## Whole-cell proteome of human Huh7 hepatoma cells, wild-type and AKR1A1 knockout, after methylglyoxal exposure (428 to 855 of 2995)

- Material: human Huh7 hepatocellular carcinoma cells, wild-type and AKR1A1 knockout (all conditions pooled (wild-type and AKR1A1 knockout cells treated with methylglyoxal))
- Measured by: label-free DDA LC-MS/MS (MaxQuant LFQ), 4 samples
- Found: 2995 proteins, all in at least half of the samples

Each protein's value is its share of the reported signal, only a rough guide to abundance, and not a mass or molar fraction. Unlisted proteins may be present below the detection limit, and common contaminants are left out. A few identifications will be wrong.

PSMD4 (26S proteasome non-ATPase regulatory subunit 4): 0.039%; EIF1 (Eukaryotic translation initiation factor 1): 0.039%; VIL1 (Villin-1): 0.039%; HSPA4 (Heat shock 70 kDa protein 4): 0.039%; PLEC (Plectin): 0.039%; SNRPF (Small nuclear ribonucleoprotein F): 0.038%; CTNNA1 (Catenin alpha-1): 0.038%; HYOU1 (Hypoxia up-regulated protein 1): 0.038%; PSMC3 (26S proteasome regulatory subunit 6A): 0.038%; DDX21 (Nucleolar RNA helicase 2): 0.038%; CAPZB (F-actin-capping protein subunit beta): 0.038%; MAPRE1 (Microtubule-associated protein RP/EB family member 1): 0.037%; SNRPN/SNRPB (Small nuclear ribonucleoprotein-associated protein N): 0.037%; CBX5 (Chromobox protein homolog 5): 0.037%; SEPTIN2 (Septin-2): 0.037%; TXNDC5 (Thioredoxin domain-containing protein 5): 0.037%; ANP32E (Acidic leucine-rich nuclear phosphoprotein 32 family member E): 0.037%; MIX23 (Protein MIX23): 0.037%; PSMA1 (Proteasome subunit alpha type-1): 0.037%; SF3B1 (Splicing factor 3B subunit 1): 0.036%; SLIRP (SRA stem-loop-interacting RNA-binding protein, mitochondrial): 0.036%; TRIP10 (Cdc42-interacting protein 4): 0.036%; BASP1 (Brain acid soluble protein 1): 0.036%.
IPO7 (Importin-7): 0.036%; EEF1A2 (Elongation factor 1-alpha 2): 0.036%; DYNC1H1 (Cytoplasmic dynein 1 heavy chain 1): 0.036%; RAB14 (Ras-related protein Rab-14): 0.036%; ARF1/ARF3 (ADP-ribosylation factor 1): 0.036%; CNPY2 (Protein canopy homolog 2): 0.035%; FBL (rRNA 2'-O-methyltransferase fibrillarin): 0.035%; EIF1AX/EIF1AY (Eukaryotic translation initiation factor 1A, X-chromosomal): 0.035%; PCNA (Proliferating cell nuclear antigen): 0.035%; SNRPD2 (Small nuclear ribonucleoprotein Sm D2): 0.035%; RPL39P5/RPL39 (Putative ribosomal protein eL39-like 5): 0.035%; RBBP4 (Histone-binding protein RBBP4): 0.035%; PSMB2 (Proteasome subunit beta type-2): 0.035%; ROCK1 (Rho-associated protein kinase 1): 0.035%; EIF2S1 (Eukaryotic translation initiation factor 2 subunit 1): 0.035%; HSBP1 (Heat shock factor-binding protein 1): 0.035%; DSTN (Destrin): 0.035%; PUF60 (Poly(U)-binding-splicing factor PUF60): 0.035%; SLC3A2 (Amino acid transporter heavy chain SLC3A2): 0.035%; SAFB2 (Scaffold attachment factor B2): 0.035%; PRPF19 (Pre-mRNA-processing factor 19): 0.035%; SKP1 (S-phase kinase-associated protein 1): 0.034%; CDK1 (Cyclin-dependent kinase 1): 0.034%.
SHMT2 (Serine hydroxymethyltransferase, mitochondrial): 0.034%; DDOST (Dolichyl-diphosphooligosaccharide--protein glycosyltransferase 48 kDa subunit): 0.034%; MVP (Major vault protein): 0.034%; CDV3 (Protein CDV3 homolog): 0.034%; HNRNPDL (Heterogeneous nuclear ribonucleoprotein D-like): 0.034%; RPN2 (Dolichyl-diphosphooligosaccharide--protein glycosyltransferase subunit 2): 0.034%; GOT2 (Aspartate aminotransferase, mitochondrial): 0.034%; FSCN1 (Fascin): 0.034%; TXN (Thioredoxin): 0.034%; CS (Citrate synthase, mitochondrial): 0.034%; RBM8A (RNA-binding protein 8A): 0.034%; ACTN1 (Alpha-actinin-1): 0.033%; MCM3 (DNA replication licensing factor MCM3): 0.033%; TOP1 (DNA topoisomerase 1): 0.033%; AK2 (Adenylate kinase 2, mitochondrial): 0.033%; VAPA (Vesicle-associated membrane protein-associated protein A): 0.033%; SSBP1 (Single-stranded DNA-binding protein, mitochondrial): 0.033%; CDC37 (Hsp90 co-chaperone Cdc37): 0.033%; S100A13 (Protein S100-A13): 0.033%; NEDD8 (Ubiquitin-like protein NEDD8): 0.033%; FXR1 (RNA-binding protein FXR1): 0.033%; PSMA2 (Proteasome subunit alpha type-2): 0.033%; CTTN (Src substrate cortactin): 0.033%.
NASP (Nuclear autoantigenic sperm protein): 0.033%; EIF6 (Eukaryotic translation initiation factor 6): 0.033%; PSME1 (Proteasome activator complex subunit 1): 0.033%; PRDX2 (Peroxiredoxin-2): 0.033%; PC (Pyruvate carboxylase, mitochondrial): 0.033%; CMPK1 (UMP-CMP kinase): 0.033%; PPP2CA/PPP2CB (Serine/threonine-protein phosphatase 2A catalytic subunit alpha isoform): 0.032%; SNRNP70 (U1 small nuclear ribonucleoprotein 70 kDa): 0.032%; HSD17B4 (Peroxisomal multifunctional enzyme type 2): 0.032%; ATP5F1C (ATP synthase F(1) complex subunit gamma, mitochondrial): 0.032%; SQSTM1 (Sequestosome-1): 0.032%; UQCRC2 (Cytochrome b-c1 complex subunit 2, mitochondrial): 0.032%; NUDC (Nuclear migration protein nudC): 0.032%; SNRPG/SNRPGP15 (Small nuclear ribonucleoprotein G): 0.032%; PRKDC (DNA-dependent protein kinase catalytic subunit): 0.032%; PSMD14 (26S proteasome non-ATPase regulatory subunit 14): 0.032%; ATP5PF (ATP synthase peripheral stalk subunit F6, mitochondrial): 0.032%; KTN1 (Kinectin): 0.032%; ARPC5 (Actin-related protein 2/3 complex subunit 5): 0.032%; PGLS (6-phosphogluconolactonase): 0.032%; EZR (Ezrin): 0.031%; COPG1 (Coatomer subunit gamma-1): 0.031%; PYGL (Glycogen phosphorylase, liver form): 0.031%.
NUCKS1 (Nuclear ubiquitous casein and cyclin-dependent kinase substrate 1): 0.031%; U2AF1/U2AF1L4 (Splicing factor U2AF 35 kDa subunit): 0.031%; DPP3 (Dipeptidyl peptidase 3): 0.031%; SF1 (Splicing factor 1): 0.031%; GNAS (Guanine nucleotide-binding protein G(s) subunit alpha isoforms XLas): 0.031%; RCC1 (Regulator of chromosome condensation): 0.031%; HADHA (Trifunctional enzyme subunit alpha, mitochondrial): 0.031%; EWSR1 (RNA-binding protein EWS): 0.031%; RHOA (Transforming protein RhoA): 0.031%; FUBP1 (Far upstream element-binding protein 1): 0.03%; ACAT2 (Acetyl-CoA acetyltransferase, cytosolic): 0.03%; PDCD5 (Programmed cell death protein 5): 0.03%; SOD1 (Superoxide dismutase [Cu-Zn]): 0.03%; PFDN2 (Prefoldin subunit 2): 0.03%; RUVBL1 (RuvB-like 1): 0.03%; SEPTIN11 (Septin-11): 0.03%; PSAT1 (Phosphoserine aminotransferase): 0.03%; TPD52L2 (Tumor protein D54): 0.03%; COPB1 (Coatomer subunit beta): 0.03%; EIF3I (Eukaryotic translation initiation factor 3 subunit I): 0.03%; TGM2 (Protein-glutamine gamma-glutamyltransferase 2): 0.03%; IMMT (MICOS complex subunit MIC60): 0.03%; PAK2 (Serine/threonine-protein kinase PAK 2): 0.03%.
TM9SF4 (Transmembrane 9 superfamily member 4): 0.03%; PLIN3 (Perilipin-3): 0.03%; FDPS (Farnesyl pyrophosphate synthase): 0.03%; ATP2A2 (Sarcoplasmic/endoplasmic reticulum calcium ATPase 2): 0.03%; SSR4 (Translocon-associated protein subunit delta): 0.029%; EIF3E (Eukaryotic translation initiation factor 3 subunit E): 0.029%; KPNA2 (Importin subunit alpha-1): 0.029%; ALDH18A1 (Delta-1-pyrroline-5-carboxylate synthase): 0.029%; GLRX3 (Glutaredoxin-3): 0.029%; COX4I1 (Cytochrome c oxidase subunit 4 isoform 1, mitochondrial): 0.029%; OLA1 (Obg-like ATPase 1): 0.029%; SMS (Spermine synthase): 0.029%; EIF4A3 (Eukaryotic initiation factor 4A-III): 0.029%; UBE2L3 (Ubiquitin-conjugating enzyme E2 L3): 0.029%; BOLA2 (BolA-like protein 2): 0.029%; GSTO1 (Glutathione S-transferase omega-1): 0.029%; CPSF6 (Cleavage and polyadenylation specificity factor subunit 6): 0.029%; AKR1B1 (Aldo-keto reductase family 1 member B1): 0.029%; BCAP31 (B-cell receptor-associated protein 31): 0.028%; HADHB (Trifunctional enzyme subunit beta, mitochondrial): 0.028%; ACO2 (Aconitate hydratase, mitochondrial): 0.028%; LRPPRC (Leucine-rich PPR motif-containing protein, mitochondrial): 0.028%; COPZ1 (Coatomer subunit zeta-1): 0.028%.
MYH10 (Myosin-10): 0.028%; SAFB (Scaffold attachment factor B1): 0.028%; DEK (Protein DEK): 0.028%; ATIC (Bifunctional purine biosynthesis protein ATIC): 0.028%; RNH1 (Ribonuclease inhibitor): 0.028%; EFTUD2 (116 kDa U5 small nuclear ribonucleoprotein component): 0.028%; PSMD7 (26S proteasome non-ATPase regulatory subunit 7): 0.028%; ZYX (Zyxin): 0.028%; SRSF9 (Serine/arginine-rich splicing factor 9): 0.028%; GRHPR (Glyoxylate reductase/hydroxypyruvate reductase): 0.028%; H1-1 (Histone H1.1): 0.028%; NUDT21 (Cleavage and polyadenylation specificity factor subunit 5): 0.028%; IMPDH2 (Inosine-5'-monophosphate dehydrogenase 2): 0.028%; ATP5PD (ATP synthase peripheral stalk subunit d, mitochondrial): 0.028%; EPB41L2 (Erythrocyte membrane protein band 4.1 like 2): 0.028%; TXNL1 (Thioredoxin-like protein 1): 0.028%; LASP1 (LIM and SH3 domain protein 1): 0.028%; AIPL1 (Aryl-hydrocarbon-interacting protein-like 1): 0.028%; RAB1A (Ras-related protein Rab-1A): 0.028%; QPRT (Nicotinate-nucleotide pyrophosphorylase [carboxylating]): 0.028%; NPM3 (Nucleoplasmin-3): 0.028%; RPL36A (Large ribosomal subunit protein eL42): 0.028%; ARCN1 (Coatomer subunit delta): 0.028%.
SYNGR2 (Synaptogyrin-2): 0.027%; RAB2A (Ras-related protein Rab-2A): 0.027%; ARPC1B (Actin-related protein 2/3 complex subunit 1B): 0.027%; FKBP2 (Peptidyl-prolyl cis-trans isomerase FKBP2): 0.027%; RAP1B/RAP1BL (Ras-related protein Rap-1b): 0.027%; RAB10 (Ras-related protein Rab-10): 0.027%; EIF2S2 (Eukaryotic translation initiation factor 2 subunit 2): 0.027%; EIF3A (Eukaryotic translation initiation factor 3 subunit A): 0.027%; CAND1 (Cullin-associated NEDD8-dissociated protein 1): 0.027%; LAMP2 (Lysosome-associated membrane glycoprotein 2): 0.027%; CRYZ (Quinone oxidoreductase): 0.027%; UQCRFS1/UQCRFS1P1 (Cytochrome b-c1 complex subunit Rieske, mitochondrial): 0.027%; ZNF207 (BUB3-interacting and GLEBS motif-containing protein ZNF207): 0.027%; SPCS2 (Signal peptidase complex subunit 2): 0.027%; TUBB3 (Tubulin beta-3 chain): 0.027%; SF3A3 (Splicing factor 3A subunit 3): 0.027%; TFRC (Transferrin receptor protein 1): 0.027%; MARS1 (Methionine--tRNA ligase, cytoplasmic): 0.027%; SEPTIN9 (Septin-9): 0.027%; UBQLN1 (Ubiquilin-1): 0.027%; VAPB (Vesicle-associated membrane protein-associated protein B/C): 0.027%; BCLAF1 (Bcl-2-associated transcription factor 1): 0.027%; PFDN5 (Prefoldin subunit 5): 0.027%.
GRPEL1 (GrpE protein homolog 1, mitochondrial): 0.026%; KRT19 (Keratin, type I cytoskeletal 19): 0.026%; RAC1 (Ras-related C3 botulinum toxin substrate 1): 0.026%; PABPC4 (Polyadenylate-binding protein): 0.026%; SUMO1 (Small ubiquitin-related modifier 1): 0.026%; EPRS1 (Bifunctional glutamate/proline--tRNA ligase): 0.026%; VAT1 (Synaptic vesicle membrane protein VAT-1 homolog): 0.026%; ITGAV (Integrin alpha-V): 0.026%; MTCH2 (Mitochondrial carrier homolog 2): 0.026%; DECR1 (2,4-dienoyl-CoA reductase [(3E)-enoyl-CoA-producing], mitochondrial): 0.026%; ACTR2 (Actin-related protein 2): 0.026%; ACOT7 (Cytosolic acyl coenzyme A thioester hydrolase): 0.026%; MCM4 (DNA replication licensing factor MCM4): 0.026%; PFKP (ATP-dependent 6-phosphofructokinase, platelet type): 0.026%; PLBD1 (Phospholipase B-like 1): 0.026%; TXNDC17 (Thioredoxin domain-containing protein 17): 0.026%; PHPT1 (14 kDa phosphohistidine phosphatase): 0.026%; LMNB2 (Lamin-B2): 0.026%; RHOG (Rho-related GTP-binding protein RhoG): 0.026%; GSPT1 (Eukaryotic peptide chain release factor GTP-binding subunit ERF3A): 0.026%; COX5B (Cytochrome c oxidase subunit 5B, mitochondrial): 0.026%; RAD23B (UV excision repair protein RAD23 homolog B): 0.025%; PPP1R14B (Protein phosphatase 1 regulatory subunit 14B): 0.025%.
AIMP2 (Aminoacyl tRNA synthase complex-interacting multifunctional protein 2): 0.025%; STOML2 (Stomatin-like protein 2, mitochondrial): 0.025%; EIF3C/EIF3CL (Eukaryotic translation initiation factor 3 subunit C): 0.025%; DDT/DDTL (D-dopachrome decarboxylase): 0.025%; TARDBP (TAR DNA-binding protein 43): 0.025%; UQCRB (Cytochrome b-c1 complex subunit 7): 0.025%; TRA2B (Transformer-2 protein homolog beta): 0.025%; DDX39A (ATP-dependent RNA helicase DDX39A): 0.025%; APMAP (Adipocyte plasma membrane-associated protein): 0.025%; NARS1 (Asparagine--tRNA ligase, cytoplasmic): 0.025%; SUGT1 (Protein SGT1 homolog): 0.025%; EIF5B (Eukaryotic translation initiation factor 5B): 0.025%; LMAN1 (Protein ERGIC-53): 0.025%; MUC16 (Mucin-16): 0.025%; SCP2 (Sterol carrier protein 2): 0.025%; LGALS3 (Galectin-3): 0.025%; HNRNPUL2 (Heterogeneous nuclear ribonucleoprotein U-like protein 2): 0.025%; ATP5ME (ATP synthase F(0) complex subunit e, mitochondrial): 0.024%; NUTF2 (Nuclear transport factor 2): 0.024%; LAMB1 (Laminin subunit beta-1): 0.024%; PDLIM7 (PDZ and LIM domain protein 7): 0.024%; UNC45A (Protein unc-45 homolog A): 0.024%; RBBP7 (Histone-binding protein RBBP7): 0.024%.
FKBP3 (Peptidyl-prolyl cis-trans isomerase FKBP3): 0.024%; ARPC3 (Actin-related protein 2/3 complex subunit 3): 0.024%; NAP1L4 (Nucleosome assembly protein 1-like 4): 0.024%; UBAP2L (Ubiquitin-associated protein 2-like): 0.024%; SEPTIN7 (Septin-7): 0.024%; NIPSNAP1 (Protein NipSnap homolog 1): 0.024%; ANP32B (Acidic leucine-rich nuclear phosphoprotein 32 family member B): 0.024%; LRPAP1 (Alpha-2-macroglobulin receptor-associated protein): 0.024%; HEBP1 (Heme-binding protein 1): 0.024%; RBM4 (RNA-binding protein 4): 0.024%; MTPN (Myotrophin): 0.024%; SCFD1 (Sec1 family domain-containing protein 1): 0.024%; AARS1 (Alanine--tRNA ligase, cytoplasmic): 0.024%; PDCD6IP (Programmed cell death 6-interacting protein): 0.024%; TMX2 (Thioredoxin-related transmembrane protein 2): 0.024%; DDX6 (Probable ATP-dependent RNA helicase DDX6): 0.024%; ECH1 (Delta(3,5)-Delta(2,4)-dienoyl-CoA isomerase, mitochondrial): 0.024%; GMPS (GMP synthase [glutamine-hydrolyzing]): 0.024%; CCDC47 (PAT complex subunit CCDC47): 0.024%; RBM14 (RNA-binding protein 14): 0.024%; POLR2H (DNA-directed RNA polymerases I, II, and III subunit RPABC3): 0.024%; RPL32 (Large ribosomal subunit protein eL32): 0.023%; KARS1 (Lysine--tRNA ligase): 0.023%.
CAPZA2 (F-actin-capping protein subunit alpha-2): 0.023%; RNF213 (E3 ubiquitin-protein ligase RNF213): 0.023%; BZW2 (eIF5-mimic protein 1): 0.023%; NSFL1C (NSFL1 cofactor p47): 0.023%; DHX15 (ATP-dependent RNA helicase DHX15): 0.023%; RUVBL2 (RuvB-like 2): 0.023%; AIMP1 (Aminoacyl tRNA synthase complex-interacting multifunctional protein 1): 0.023%; PSMC1 (26S proteasome regulatory subunit 4): 0.023%; UGGT1 (UDP-glucose:glycoprotein glucosyltransferase 1): 0.023%; NEURL4 (Neuralized E3 ubiquitin protein ligase 4): 0.023%; P4HA1 (Prolyl 4-hydroxylase subunit alpha-1): 0.023%; EIF3G (Eukaryotic translation initiation factor 3 subunit G): 0.023%; CHTOP (Chromatin target of PRMT1 protein): 0.023%; ATP5F1E/ATP5F1EP2 (ATP synthase F(1) complex subunit epsilon, mitochondrial): 0.023%; SOD2 (Superoxide dismutase [Mn], mitochondrial): 0.023%; COPA (Coatomer subunit alpha): 0.023%; DNAJA1 (DnaJ homolog subfamily A member 1): 0.023%; ACADVL (Very long-chain specific acyl-CoA dehydrogenase, mitochondrial): 0.023%; CLTA (Clathrin light chain A): 0.023%; USP5 (Ubiquitin carboxyl-terminal hydrolase 5): 0.023%; HMGCS1 (Hydroxymethylglutaryl-CoA synthase, cytoplasmic): 0.023%; UQCRC1 (Cytochrome b-c1 complex subunit 1, mitochondrial): 0.023%; BSG (Basigin): 0.023%.
PDHA1 (Pyruvate dehydrogenase E1 component subunit alpha, somatic form, mitochondrial): 0.023%; LONP1 (Lon protease homolog, mitochondrial): 0.023%; HNRNPH2 (Heterogeneous nuclear ribonucleoprotein H2): 0.023%; HMGB2 (High mobility group protein B2): 0.023%; TOMM70 (Mitochondrial import receptor subunit TOM70): 0.023%; ACSL3 (Fatty acid CoA ligase Acsl3): 0.023%; PSMD11 (26S proteasome non-ATPase regulatory subunit 11): 0.022%; PSMC5 (26S proteasome regulatory subunit 8): 0.022%; PCMT1 (Protein-L-isoaspartate(D-aspartate) O-methyltransferase): 0.022%; PCBD1 (Pterin-4-alpha-carbinolamine dehydratase): 0.022%; MANF (Mesencephalic astrocyte-derived neurotrophic factor): 0.022%; KIF5B (Kinesin-1 heavy chain): 0.022%; OTOA (Otoancorin): 0.022%; HP1BP3 (Heterochromatin protein 1-binding protein 3): 0.022%; RSL1D1 (Ribosomal L1 domain-containing protein 1): 0.022%; SARNP (SAP domain-containing ribonucleoprotein): 0.022%; PSMD1 (26S proteasome non-ATPase regulatory subunit 1): 0.022%; LBR (Delta(14)-sterol reductase LBR): 0.022%; PDS5B (Sister chromatid cohesion protein PDS5 homolog B): 0.022%; GSTK1 (Glutathione S-transferase kappa 1): 0.022%; SRRM2 (Serine/arginine repetitive matrix protein 2): 0.022%; THRAP3 (Thyroid hormone receptor-associated protein 3): 0.022%; AKAP12 (A-kinase anchor protein 12): 0.022%.
SYNE1 (Nesprin-1): 0.022%; USP14 (Ubiquitin carboxyl-terminal hydrolase 14): 0.022%; ADH5 (Alcohol dehydrogenase class-3): 0.022%; PLIN2 (Perilipin-2): 0.022%; MCM7 (DNA replication licensing factor MCM7): 0.022%; RBM25 (RNA-binding protein 25): 0.022%; U2SURP (U2 snRNP-associated SURP motif-containing protein): 0.022%; BHLHA15 (Class A basic helix-loop-helix protein 15): 0.022%; GLO1 (Lactoylglutathione lyase): 0.022%; H2AC7 (Histone H2A type 1-D): 0.022%; GARS1 (Glycine--tRNA ligase): 0.022%; ESD (S-formylglutathione hydrolase): 0.022%; BTF3L4 (Transcription factor BTF3 homolog 4): 0.022%; PSMC2 (26S proteasome regulatory subunit 7): 0.021%; DYNLRB1/DYNLRB2 (Dynein light chain roadblock-type 1): 0.021%; ANXA11 (Annexin A11): 0.021%; LETM1 (Mitochondrial proton/calcium exchanger protein): 0.021%; TMED9 (Transmembrane emp24 domain-containing protein 9): 0.021%; NCSTN (Nicastrin): 0.021%; DDX1 (ATP-dependent RNA helicase DDX1): 0.021%; PDHB (Pyruvate dehydrogenase E1 component subunit beta, mitochondrial): 0.021%; DPY30 (Protein dpy-30 homolog): 0.021%; AIP (AH receptor-interacting protein): 0.021%.
MCM2 (DNA replication licensing factor MCM2): 0.021%; BRIX1 (Ribosome biogenesis protein BRX1 homolog): 0.021%; PTPA (Serine/threonine-protein phosphatase 2A activator): 0.021%; SFXN1 (Sideroflexin-1): 0.021%; MRTO4 (mRNA turnover protein 4 homolog): 0.021%; JPT2 (Jupiter microtubule associated homolog 2): 0.021%; POR (NADPH--cytochrome P450 reductase): 0.021%; SCARB2 (Lysosome membrane protein 2): 0.021%; TXNDC12 (Thioredoxin domain-containing protein 12): 0.021%; OAT (Ornithine aminotransferase, mitochondrial): 0.021%; PTGES3 (Prostaglandin E synthase 3): 0.021%; NHERF1 (Na(+)/H(+) exchange regulatory cofactor NHE-RF1): 0.021%; PFN2 (Profilin): 0.021%; UBE2V2 (Ubiquitin-conjugating enzyme E2 variant 2): 0.021%; RTCB (RNA-splicing ligase RtcB homolog): 0.021%; SDHA (Succinate dehydrogenase [ubiquinone] flavoprotein subunit, mitochondrial): 0.021%; SF3A1 (Splicing factor 3A subunit 1): 0.021%; PAFAH1B2 (Platelet-activating factor acetylhydrolase IB subunit alpha2): 0.021%; CTSC (Dipeptidyl peptidase 1): 0.021%; ACTR1A (Alpha-centractin): 0.021%; TPD52 (Tumor protein D52): 0.021%; PPM1G (Protein phosphatase 1G): 0.02%; TPM1 (Tropomyosin alpha-1 chain): 0.02%.
PRPF40A (Pre-mRNA-processing factor 40 homolog A): 0.02%; SLC39A14 (Metal cation symporter ZIP14): 0.02%; MCCC1 (Methylcrotonoyl-CoA carboxylase subunit alpha, mitochondrial): 0.02%; ABCE1 (ATP-binding cassette sub-family E member 1): 0.02%; CAV1 (Caveolin-1): 0.02%; WDR43 (WD repeat-containing protein 43): 0.02%; RDX (Radixin): 0.02%; SF3B4 (Splicing factor 3B subunit 4): 0.02%; PSMB6 (Proteasome subunit beta type-6): 0.02%; SDF4 (45 kDa calcium-binding protein): 0.02%; RAB5C (Ras-related protein Rab-5C): 0.02%; SEC23A (Protein transport protein Sec23A): 0.02%; ITGA3 (Integrin alpha-3): 0.02%; CYCS (Cytochrome c): 0.02%; NNMT (Nicotinamide N-methyltransferase): 0.02%; WARS1 (Tryptophan--tRNA ligase, cytoplasmic): 0.02%; RANGAP1 (Ran GTPase-activating protein 1): 0.02%; TOMM22 (Mitochondrial import receptor subunit TOM22 homolog): 0.02%; EHD2 (EH domain-containing protein 2): 0.02%; BCCIP (BRCA2 and CDKN1A-interacting protein): 0.02%; GSN (Gelsolin): 0.02%; FXR2 (RNA-binding protein FXR2): 0.02%; MCM5 (DNA replication licensing factor MCM5): 0.02%.
SSR1 (Translocon-associated protein subunit alpha): 0.02%; BCAS2 (Pre-mRNA-splicing factor SPF27): 0.019%; PSMC4 (26S proteasome regulatory subunit 6B): 0.019%; CYB5R3 (NADH-cytochrome b5 reductase 3): 0.019%; HINT2 (Adenosine 5'-monophosphoramidase HINT2): 0.019%; TCEA1 (Transcription elongation factor A protein 1): 0.019%; MCM6 (DNA replication licensing factor MCM6): 0.019%; NOLC1 (Nucleolar and coiled-body phosphoprotein 1): 0.019%; EIF3D (Eukaryotic translation initiation factor 3 subunit D): 0.019%; TOMM6 (Mitochondrial import receptor subunit TOM6 homolog): 0.019%; ESYT1 (Extended synaptotagmin-1): 0.019%; TIMM9 (Mitochondrial import inner membrane translocase subunit Tim9): 0.019%; PGRMC1 (Membrane-associated progesterone receptor component 1): 0.019%; CAT (Catalase): 0.019%; DIS3 (Exosome complex exonuclease RRP44): 0.019%; GOT1 (Aspartate aminotransferase, cytoplasmic): 0.019%; BCAM (Basal cell adhesion molecule): 0.019%; STRAP (Serine-threonine kinase receptor-associated protein): 0.019%; CROCC (Rootletin): 0.019%; PRPS2 (Ribose-phosphate pyrophosphokinase 2): 0.019%; EXOSC2 (Exosome complex component RRP4): 0.019%; EHD1 (EH domain-containing protein 1): 0.019%; G6PD (Glucose-6-phosphate 1-dehydrogenase): 0.019%.
ARPC2 (Actin-related protein 2/3 complex subunit 2): 0.019%; UBE2I (SUMO-conjugating enzyme UBC9): 0.019%; FTSJ3 (pre-rRNA 2'-O-ribose RNA methyltransferase FTSJ3): 0.019%; SEC22B (Vesicle-trafficking protein SEC22b): 0.019%; CTNNB1 (Catenin beta-1): 0.019%; DLD (Dihydrolipoyl dehydrogenase, mitochondrial): 0.019%; IGFBP7 (Insulin-like growth factor-binding protein 7): 0.019%; PSMA4 (Proteasome subunit alpha type-4): 0.019%; MESD (LRP chaperone MESD): 0.019%; CARHSP1 (Calcium-regulated heat-stable protein 1): 0.019%; SRSF10 (Serine/arginine-rich splicing factor 10): 0.019%; VARS1 (Valine--tRNA ligase): 0.019%; CIRBP (Cold-inducible RNA-binding protein): 0.019%; SMC2 (Structural maintenance of chromosomes protein 2): 0.019%; ANKRD30B (Ankyrin repeat domain-containing protein 30B): 0.019%; CNDP2 (Cytosolic non-specific dipeptidase): 0.019%; ERLIN2 (Erlin-2): 0.019%; LUC7L2 (Putative RNA-binding protein Luc7-like 2): 0.019%; YARS1 (Tyrosine--tRNA ligase, cytoplasmic): 0.019%; LMO7 (LIM domain only protein 7): 0.019%; DNAJB11 (DnaJ homolog subfamily B member 11): 0.019%; SAR1A (Small COPII coat GTPase SAR1A): 0.019%; CTNND1 (Catenin delta-1): 0.019%.
PSMC6 (26S proteasome regulatory subunit 10B): 0.019%; DAZAP1 (DAZ-associated protein 1): 0.018%; PPIH (Peptidyl-prolyl cis-trans isomerase H): 0.018%; EIF3F (Eukaryotic translation initiation factor 3 subunit F): 0.018%; ATP5PB (ATP synthase peripheral stalk subunit b, mitochondrial): 0.018%; GTPBP4 (GTP-binding protein 4): 0.018%; DNAJA2 (DnaJ homolog subfamily A member 2): 0.018%; GGT3P/GGT2P/GGT1 (Putative glutathione hydrolase 3 proenzyme): 0.018%; VCAM1 (Vascular cell adhesion protein 1): 0.018%; SNRPA1 (U2 small nuclear ribonucleoprotein A'): 0.018%; CTSB (Cathepsin B): 0.018%; PFDN1 (Prefoldin subunit 1): 0.018%; GTF2F1 (General transcription factor IIF subunit 1): 0.018%; ETF1 (Eukaryotic peptide chain release factor subunit 1): 0.018%.